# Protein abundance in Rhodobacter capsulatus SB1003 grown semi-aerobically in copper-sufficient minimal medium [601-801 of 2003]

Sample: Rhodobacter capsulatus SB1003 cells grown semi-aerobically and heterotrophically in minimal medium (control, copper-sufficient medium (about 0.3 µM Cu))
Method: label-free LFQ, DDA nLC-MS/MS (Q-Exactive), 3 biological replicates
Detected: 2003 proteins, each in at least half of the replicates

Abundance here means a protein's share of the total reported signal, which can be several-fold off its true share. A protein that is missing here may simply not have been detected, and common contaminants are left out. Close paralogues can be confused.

D5ALJ1_RHOCB Peptide chain release factor 3 (prfC) [D5ALJ1]: 0.027%; Glutamate/glutamine/aspartate/asparagine-binding protein BztA (bztA) [Q52663]: 0.027%; Ysc84 actin-binding domain-containing protein (RCAP_rcc01807) [D5AUB3]: 0.027%; D5ARN7_RHOCB Chorismate synthase (aroC) [D5ARN7]: 0.027%; D5AR49_RHOCB LAO/AO transport system kinase (argK) [D5AR49]: 0.027%; AlgX/AlgJ SGNH hydrolase-like domain-containing protein (RCAP_rcc00157) [D5AL66]: 0.027%; D5AKI3_RHOCB Chromosome-partitioning protein ParB (parB) [D5AKI3]: 0.027%; D5AKD8_RHOCB Xylulokinase (xylB) [D5AKD8]: 0.027%; D5ASY3_RHOCB Phosphate import ATP-binding protein PstB (pstB) [D5ASY3]: 0.027%; D5AQF2_RHOCB Methyl-accepting chemotaxis sensory transducer (RCAP_rcc03014) [D5AQF2]: 0.027%; D5AS33_RHOCB 2-octaprenyl-3-methyl-6-methoxy-1,4-benzoquinol hydroxylase (ubiF) [D5AS33]: 0.027%; YjbH domain-containing protein (RCAP_rcc01957) [D5AUR2]: 0.027%; Translocation and assembly module TamB C-terminal domain-containing protein (RCAP_rcc00026) [D5AKE9]: 0.026%; D5AVA1_RHOCB SCP-like extracellular protein family (RCAP_rcc02153) [D5AVA1]: 0.026%; D5AUX1_RHOCB Fumarylacetoacetate hydrolase (RCAP_rcc02016) [D5AUX1]: 0.026%; Sulfotransferase family protein (RCAP_rcc02484) [D5AMD8]: 0.026%; D5ARR9_RHOCB Imidazole glycerol phosphate synthase subunit HisH (hisH) [D5ARR9]: 0.026%; D5ATP2_RHOCB GSCFA family protein (RCAP_rcc01586) [D5ATP2]: 0.026%; DUF2853 family protein (RCAP_rcc00050) [D5AKH3]: 0.026%; D5ALH2_RHOCB Two component transcriptional regulator, winged helix family (RCAP_rcc00263) [D5ALH2]: 0.026%; Sarcosine oxidase subunit beta (soxB) [Q52671]: 0.026%; D5AMQ8_RHOCB Multidrug resistance protein MdtB (mdtB) [D5AMQ8]: 0.026%; D5AS12_RHOCB GTPase Era (era) [D5AS12]: 0.026%; D5AKM6_RHOCB ABC transporter, periplasmic substrate-binding protein (RCAP_rcc00103) [D5AKM6]: 0.025%.
D5AN12_RHOCB Acetyltransferase, GNAT family (RCAP_rcc00536) [D5AN12]: 0.025%; D5ATL4_RHOCB UvrABC system protein A (uvrA) [D5ATL4]: 0.025%; D5AMC2_RHOCB Thioesterase superfamily protein (RCAP_rcc02468) [D5AMC2]: 0.025%; Uncharacterized protein (RCAP_rcc01138) [D5ARM5]: 0.025%; D5AUA6_RHOCB Nitrogen assimilation regulatory protein NtrX (ntrX) [D5AUA6]: 0.025%; D5AR65_RHOCB 4-aminobutyrate aminotransferase-1 (gabT1) [D5AR65]: 0.025%; D5ASX5_RHOCB Ribonuclease PH (rph) [D5ASX5]: 0.025%; D5ASX3_RHOCB Endoribonuclease, L-PSP family (RCAP_rcc03490) [D5ASX3]: 0.025%; D5AMC3_RHOCB ErfK/YbiS/YcfS/YnhG family protein (RCAP_rcc02469) [D5AMC3]: 0.025%; D5ASM3_RHOCB VacJ family lipoprotein (RCAP_rcc03390) [D5ASM3]: 0.025%; D5ANX8_RHOCB Aspartyl/glutamyl-tRNA(Asn/Gln) amidotransferase subunit C (gatC) [D5ANX8]: 0.025%; D5AVC6_RHOCB Polar amino acid ABC transporter, periplasmic polar amino acid-binding protein (RCAP_rcp00003) [D5AVC6]: 0.025%; D5ARP8_RHOCB Cytochrome c oxidase, Cbb3-type, accessory protein CcoG (ccoG) [D5ARP8]: 0.025%; D5AM78_RHOCB FAD dependent oxidoreductase (RCAP_rcc00383) [D5AM78]: 0.025%; D5ARA9_RHOCB Formate--tetrahydrofolate ligase (fhs) [D5ARA9]: 0.024%; D5ALU8_RHOCB Exodeoxyribonuclease III-1 (xthA1) [D5ALU8]: 0.024%; Class I SAM-dependent methyltransferase (RCAP_rcc01526) [D5ATI2]: 0.024%; D5AU37_RHOCB Peptidase, U32 family (RCAP_rcc01731) [D5AU37]: 0.024%; D5ALA2_RHOCB SCP-like extracellular protein (RCAP_rcc00193) [D5ALA2]: 0.024%; D5AMY8_RHOCB TPR repeat domain protein (RCAP_rcc00512) [D5AMY8]: 0.024%; Uncharacterized protein (RCAP_rcc01530) [D5ATI6]: 0.024%; D5AN02_RHOCB Dimethylglycine dehydrogenase (RCAP_rcc00526) [D5AN02]: 0.024%; D5AV04_RHOCB Precorrin-6Y C5,15-methyltransferase (Decarboxylating) (cobL) [D5AV04]: 0.024%; Fructose-1,6-bisphosphatase class 1 (fbp) [O34011]: 0.024%.
D5AP01_RHOCB Glutamine synthetase-4 (glnA4) [D5AP01]: 0.024%; DUF305 domain-containing protein (RCAP_rcc03108) [D5AQP3]: 0.024%; D5AU80_RHOCB Alpha-glucosidase (aglA) [D5AU80]: 0.024%; D5AQZ2_RHOCB Conserved domain protein (RCAP_rcc01038) [D5AQZ2]: 0.023%; D5AUG5_RHOCB 3-dehydroquinate synthase (aroB) [D5AUG5]: 0.023%; D5AM50_RHOCB S1 RNA binding domain protein (RCAP_rcc00355) [D5AM50]: 0.023%; D5AUD4_RHOCB Ribulose-phosphate 3-epimerase (rpe1) [D5AUD4]: 0.023%; D5AU70_RHOCB Chemotaxis protein CheW-2 (cheW2) [D5AU70]: 0.023%; D5AU62_RHOCB 2-isopropylmalate synthase/homocitrate synthase family protein (RCAP_rcc01756) [D5AU62]: 0.023%; D5ASR7_RHOCB Methionine aminopeptidase (map) [D5ASR7]: 0.023%; D5AQI2_RHOCB Tryptophan synthase alpha chain (trpA) [D5AQI2]: 0.023%; D5AUC2_RHOCB Extracellular solute-binding protein, family 5 (RCAP_rcc01816) [D5AUC2]: 0.023%; D5AMD4_RHOCB DNA polymerase I (polA) [D5AMD4]: 0.023%; D5ATE3_RHOCB Probable protein kinase UbiB (ubiB) [D5ATE3]: 0.023%; D5AUL7_RHOCB 3-oxoacyl-[acyl-carrier-protein] synthase 3 (fabH2) [D5AUL7]: 0.023%; D5ARN0_RHOCB Glycine cleavage system H protein (gcvH) [D5ARN0]: 0.023%; D5AMP8_RHOCB Phosphoenolpyruvate-protein phosphotransferase PtsP (ptsP) [D5AMP8]: 0.023%; D5AUE9_RHOCB Glycosyl hydrolase, family 13 (RCAP_rcc01843) [D5AUE9]: 0.022%; Beta-lactamase hydrolase-like protein phosphatase-like domain-containing protein (RCAP_rcc01824) [D5AUD0]: 0.022%; D5ALS4_RHOCB Formyltetrahydrofolate deformylase (purU) [D5ALS4]: 0.022%; D5AQE3_RHOCB Diguanylate cyclase/phosphodiesterase with PAS/PAC sensor (RCAP_rcc03005) [D5AQE3]: 0.022%; D5ARD7_RHOCB Holliday junction ATP-dependent DNA helicase RuvB (ruvB) [D5ARD7]: 0.022%; Rhamnogalacturonase A/B/Epimerase-like pectate lyase domain-containing protein (RCAP_rcc02623) [D5AN63]: 0.022%; D5ALA3_RHOCB ErfK/YbiS/YcfS/YnhG family protein/Tat domain protein (RCAP_rcc00194) [D5ALA3]: 0.022%.
D5ARQ6_RHOCB Lipoprotein, putative (RCAP_rcc01169) [D5ARQ6]: 0.022%; D5ASN4_RHOCB Band 7 protein family (RCAP_rcc03401) [D5ASN4]: 0.022%; D5AUE7_RHOCB 1,4-alpha-glucan branching enzyme GlgB (glgB) [D5AUE7]: 0.022%; D5AU65_RHOCB Chemotaxis response regulator protein-glutamate methylesterase (cheB2) [D5AU65]: 0.021%; Thiol:disulfide interchange protein HelX (helX) [P36893]: 0.021%; D5ATN2_RHOCB Orotate phosphoribosyltransferase (pyrE) [D5ATN2]: 0.021%; D5AKF0_RHOCB Surface antigen (RCAP_rcc00027) [D5AKF0]: 0.021%; D5AUI1_RHOCB Cysteine desulfurase (sufS1) [D5AUI1]: 0.021%; YdbS-like PH domain-containing protein (RCAP_rcc00658) [D5ANR9]: 0.021%; D5ATF2_RHOCB Lipoprotein, putative (RCAP_rcc01496) [D5ATF2]: 0.021%; D5APN1_RHOCB Glycolate dehydrogenase, subunit GlcD (glcD) [D5APN1]: 0.021%; D5AKI4_RHOCB Chromosome-partitioning protein ParA (parA) [D5AKI4]: 0.021%; D5ATC3_RHOCB UDP-N-acetylmuramoylalanine--D-glutamate ligase (murD) [D5ATC3]: 0.021%; D5ANA4_RHOCB Methylthioribose-1-phosphate isomerase (mtnA) [D5ANA4]: 0.021%; D5AN47_RHOCB NADH ubiquinone oxidoreductase subunit, NDUFA12 family (RCAP_rcc02607) [D5AN47]: 0.021%; D5APA2_RHOCB FAD dependent oxidoreductase (RCAP_rcc00709) [D5APA2]: 0.021%; D5AN24_RHOCB DNA-binding protein HU-3 (hup3) [D5AN24]: 0.021%; D5AUF4_RHOCB Protein YicC (yicC) [D5AUF4]: 0.021%; D5AV35_RHOCB Ferredoxin domain protein (RCAP_rcc02074) [D5AV35]: 0.021%; D5AL96_RHOCB 33 kDa chaperonin (hslO) [D5AL96]: 0.021%; D5AUH0_RHOCB Lipoyl synthase (lipA) [D5AUH0]: 0.02%; D5AQK8_RHOCB N utilization substance protein B homolog (nusB) [D5AQK8]: 0.02%; D5AVB0_RHOCB Penicillin-binding protein 1A (mrcA) [D5AVB0]: 0.02%; D5ATA4_RHOCB Glutamate synthase domain protein (RCAP_rcc01466) [D5ATA4]: 0.02%.
D5ALT3_RHOCB Glutamate-ammonia-ligase adenylyltransferase (glnE) [D5ALT3]: 0.02%; D5ASC6_RHOCB Type III restriction-modification system RcaSBIIP, Mod subunit (mod) [D5ASC6]: 0.02%; D5ALV0_RHOCB RNA polymerase-binding transcription factor DksA (dksA1) [D5ALV0]: 0.02%; D5AT11_RHOCB ABC transporter, ATP-binding protein (RCAP_rcc01372) [D5AT11]: 0.02%; D5AKP2_RHOCB Nitrogen regulatory protein (ptsN) [D5AKP2]: 0.02%; D5AMG0_RHOCB Pseudouridine synthase (rluB) [D5AMG0]: 0.02%; D5AKQ2_RHOCB Transcriptional regulator, LacI family (RCAP_rcc00129) [D5AKQ2]: 0.02%; D5AU86_RHOCB Peptidase, M20 family, amidohydrolase (RCAP_rcc01780) [D5AU86]: 0.02%; Imidazole glycerol phosphate synthase subunit HisF (hisF) [O30724]: 0.02%; D5AKH6_RHOCB Peptidase, U62 family, modulator of DNA gyrase (RCAP_rcc00053) [D5AKH6]: 0.02%; D5AKJ7_RHOCB RNA pyrophosphohydrolase (rppH) [D5AKJ7]: 0.02%; D5AQW9_RHOCB Conserved domain protein (RCAP_rcc01012) [D5AQW9]: 0.02%; D5ATK6_RHOCB Peptidase, M23B subfamily (RCAP_rcc01550) [D5ATK6]: 0.02%; D5APZ5_RHOCB L-lactate dehydrogenase (ldh) [D5APZ5]: 0.02%; D5AL15_RHOCB Oligopeptide ABC transporter, periplasmic oligopeptide-binding protein OppA-2 (oppA2) [D5AL15]: 0.02%; D5ANN5_RHOCB Amino acid ABC transporter, periplasmic amino acid-binding protein (RCAP_rcc00624) [D5ANN5]: 0.02%; Uncharacterized protein (RCAP_rcc01814) [D5AUC0]: 0.02%; D5ARK1_RHOCB OmpA/MotB domain protein (RCAP_rcc01114) [D5ARK1]: 0.02%; Colicin transporter (RCAP_rcc02145) [D5AV93]: 0.019%; D5AL55_RHOCB DNA topoisomerase 4 subunit A (parC) [D5AL55]: 0.019%; Photoactive yellow protein (pyp) [O69138]: 0.019%; D5ANC1_RHOCB Cytochrome b561 family protein (RCAP_rcc02681) [D5ANC1]: 0.019%; D5ATX0_RHOCB DNA ligase (ligA) [D5ATX0]: 0.019%; D5ASU5_RHOCB 1-deoxy-D-xylulose-5-phosphate synthase (dxs) [D5ASU5]: 0.019%.
D5AU55_RHOCB Signal transduction histidine kinase (RCAP_rcc01749) [D5AU55]: 0.019%; D5AQP6_RHOCB Glycine cleavage T protein-2 (gcvT2) [D5AQP6]: 0.019%; D5ASB8_RHOCB D-alanyl-D-alanine carboxypeptidase-2 (dacC2) [D5ASB8]: 0.019%; D5ARF2_RHOCB Monosacharide ABC transporter, ATP-binding protein (RCAP_rcc03233) [D5ARF2]: 0.019%; D5ARE6_RHOCB Branched-chain-amino-acid transaminase-2 (ilvE2) [D5ARE6]: 0.019%; CBS domain-containing protein (RCAP_rcc00356) [D5AM51]: 0.019%; Isopentenyl-diphosphate Delta-isomerase (idi) [P26173]: 0.019%; D5AT20_RHOCB Lipoprotein, putative (RCAP_rcc01381) [D5AT20]: 0.019%; D5ALS5_RHOCB Glucose-6-phosphate isomerase (pgi) [D5ALS5]: 0.019%; D5ALX7_RHOCB Aldehyde dehydrogenase family protein (RCAP_rcc00282) [D5ALX7]: 0.019%; D5AQP9_RHOCB Type I secretion outer membrane protein, TolC family (RCAP_rcc03114) [D5AQP9]: 0.019%; D5ARM4_RHOCB Phosphofructokinase (pfkB) [D5ARM4]: 0.019%; D5ANX6_RHOCB Lipoprotein, putative (RCAP_rcc02752) [D5ANX6]: 0.019%; D5ASY0_RHOCB Ribokinase (rbsK) [D5ASY0]: 0.018%; D5AQM0_RHOCB Cytochrome d ubiquinol oxidase, subunit I (cydA) [D5AQM0]: 0.018%; D5AL42_RHOCB GTPase Der (engA) [D5AL42]: 0.018%; D5AMJ7_RHOCB Multiphosphoryl transfer protein (fruB) [D5AMJ7]: 0.018%; D5AQK9_RHOCB 6,7-dimethyl-8-ribityllumazine synthase (ribH) [D5AQK9]: 0.018%; D5AN82_RHOCB Oxidoreductase, aldo/keto reductase family (RCAP_rcc02642) [D5AN82]: 0.018%; D5ATY7_RHOCB Aminodeoxychorismate lyase family protein (RCAP_rcc01681) [D5ATY7]: 0.018%; D5ANB9_RHOCB Pyridine nucleotide-disulfide oxidoreductase family protein (RCAP_rcc02679) [D5ANB9]: 0.018%; D5APA0_RHOCB Oligopeptide ABC transporter, ATP-binding protein OppF (oppF) [D5APA0]: 0.018%; D5ALH8_RHOCB Lipoprotein, putative (RCAP_rcc00269) [D5ALH8]: 0.018%; D5ASW1_RHOCB Peptide methionine sulfoxide reductase MsrA (msrA) [D5ASW1]: 0.018%.
D5AR95_RHOCB PAS/PAC sensor domain protein (RCAP_rcc03176) [D5AR95]: 0.018%; D5ARJ6_RHOCB Sigma factor SigB regulation protein RsbQ (rsbQ) [D5ARJ6]: 0.018%; DUF4170 domain-containing protein (RCAP_rcc00231) [D5ALE0]: 0.018%; D5AUX0_RHOCB Aldehyde dehydrogenase (aldH1) [D5AUX0]: 0.018%; D5AV41_RHOCB Hydrolase, HAD superfamily (RCAP_rcc02080) [D5AV41]: 0.018%; D5ANM6_RHOCB Acriflavine resistance protein A (acrA) [D5ANM6]: 0.018%; D5AU35_RHOCB Pyridine nucleotide-disulfide oxidoreductase family protein (RCAP_rcc01729) [D5AU35]: 0.018%; Uncharacterized protein (RCAP_rcc03069) [D5AQK4]: 0.018%; D5ARL4_RHOCB Membrane protein, putative (RCAP_rcc01127) [D5ARL4]: 0.018%; D5APH5_RHOCB Chemotaxis protein methyltransferase CheR-1 (cheR1) [D5APH5]: 0.018%; D5ALM1_RHOCB Xanthine phosphoribosyltransferase (gpt) [D5ALM1]: 0.017%; D5AM79_RHOCB Glutamate--cysteine ligase (gshA) [D5AM79]: 0.017%; D5ANE2_RHOCB Cytochrome c/b561 family protein (RCAP_rcc02702) [D5ANE2]: 0.017%; D5AN54_RHOCB Cupin domain protein (RCAP_rcc02614) [D5AN54]: 0.017%; Uncharacterized protein (RCAP_rcc02323) [D5ALJ2]: 0.017%; D5AVC3_RHOCB Dimethylamine corrinoid protein (mtbC) [D5AVC3]: 0.017%; D5AU34_RHOCB Pyruvate-flavodoxin oxidoreductase (nifJ) [D5AU34]: 0.017%; D5ATD6_RHOCB Flagellin synthesis repressor protein FlbT, putative (flbT) [D5ATD6]: 0.017%; D5ANG1_RHOCB Transcriptional regulator, LysR family (RCAP_rcc00550) [D5ANG1]: 0.017%; D5AR90_RHOCB Diaminopimelate decarboxylase (lysA) [D5AR90]: 0.017%; 2-vinyl bacteriochlorophyllide hydratase (bchF) [P26165]: 0.017%; D5ARH2_RHOCB UDP-glucuronate 5-epimerase-1 (lspL1) [D5ARH2]: 0.017%; D5AMH3_RHOCB Diguanylate cyclase/phosphodiesterase with PAS/PAC sensor (RCAP_rcc02519) [D5AMH3]: 0.017%; D5AP62_RHOCB Ribonuclease R (rnr) [D5AP62]: 0.017%.
D5AN03_RHOCB Glycosyl hydrolase, family 25 (RCAP_rcc00527) [D5AN03]: 0.016%; ATPase (RCAP_rcc01921) [D5AUM7]: 0.016%; D5ATH4_RHOCB NADH-quinone oxidoreductase subunit B (nuoB) [D5ATH4]: 0.016%; D5APF2_RHOCB Methyl-accepting chemotaxis protein McpB (mcpB) [D5APF2]: 0.016%; D5ARW2_RHOCB NAD-dependent epimerase/dehydratase family protein (RCAP_rcc03260) [D5ARW2]: 0.016%; D5AMZ6_RHOCB Fatty acid oxidation complex, alpha subunit (fadB) [D5AMZ6]: 0.016%; D5ARF5_RHOCB Purine nucleoside phosphorylase (punA) [D5ARF5]: 0.016%; D5ASM6_RHOCB Lytic murein transglycosylase (RCAP_rcc03393) [D5ASM6]: 0.016%; D5ARF8_RHOCB Transcriptional regulator, AsnC/Lrp family (RCAP_rcc03239) [D5ARF8]: 0.016%; D5ALG8_RHOCB Porin family protein (RCAP_rcc00259) [D5ALG8]: 0.016%; D5ANF5_RHOCB Aldehyde dehydrogenase family protein (RCAP_rcc00544) [D5ANF5]: 0.016%; D5ANQ6_RHOCB Diguanylate cyclase/phosphodiesterase with PAS/PAC sensor (RCAP_rcc00645) [D5ANQ6]: 0.016%; D5ANK5_RHOCB ATPase, MoxR family protein (RCAP_rcc00594) [D5ANK5]: 0.016%; D5APF3_RHOCB Methyl-accepting chemotaxis protein McpA-1 (mcpA1) [D5APF3]: 0.016%; D5ALT1_RHOCB KHG/KDPG aldolase (eda) [D5ALT1]: 0.016%; DUF485 domain-containing protein (RCAP_rcc02125) [D5APM0]: 0.016%; Putative endonuclease Z1 domain-containing protein (RCAP_rcc02715) [D5ANU0]: 0.016%; D5AP44_RHOCB N5-carboxyaminoimidazole ribonucleotide mutase (purE) [D5AP44]: 0.016%; Histidine phosphotransferase ChpT C-terminal domain-containing protein (RCAP_rcc03000) [D5AQD8]: 0.016%; D5ASU4_RHOCB Geranyltranstransferase (ispA) [D5ASU4]: 0.015%; D5AP45_RHOCB N5-carboxyaminoimidazole ribonucleotide synthase (purK) [D5AP45]: 0.015%; Stringent starvation protein B (RCAP_rcc02828) [D5AP52]: 0.015%; D5AKG6_RHOCB Histidine kinase (regB) [D5AKG6]: 0.015%; D5ARU0_RHOCB Peptidoglycan binding domain protein (RCAP_rcc01204) [D5ARU0]: 0.015%.
D5ALB5_RHOCB Carboxynorspermidine decarboxylase (nspC) [D5ALB5]: 0.015%; D5AMR2_RHOCB Cytochrome B561 (cytB) [D5AMR2]: 0.015%; D5ARV5_RHOCB Cysteine ABC transporter, permease/ATP-binding protein CydC (cydC) [D5ARV5]: 0.015%; D5AM17_RHOCB Protein translocase subunit SecY (secY) [D5AM17]: 0.015%; D5ATT6_RHOCB Peptidase, M50 family (RCAP_rcc01630) [D5ATT6]: 0.015%; D5ALR2_RHOCB Phosphoribosylamine--glycine ligase (purD) [D5ALR2]: 0.015%; D5AU36_RHOCB Peptidase, U32 family (RCAP_rcc01730) [D5AU36]: 0.015%; D5AN53_RHOCB Chitin deacetylase (RCAP_rcc02613) [D5AN53]: 0.015%; D5AU32_RHOCB Methyl-accepting chemotaxis protein McpH (mcpH) [D5AU32]: 0.015%.